## Flavobacterium johnsoniae Enoyl-[acyl-carrier-protein] reductase [NADH] (fabV)

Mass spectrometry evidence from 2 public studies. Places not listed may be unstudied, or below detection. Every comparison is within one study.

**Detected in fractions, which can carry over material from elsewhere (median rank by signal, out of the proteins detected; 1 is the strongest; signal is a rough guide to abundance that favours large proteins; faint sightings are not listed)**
cultured cells, soluble fraction; #180 of 2400 (1 study)
cultured cells, culture medium; #180 of 1200 (1 study)
cultured cells, outer membrane; #460 of 1800 (1 study)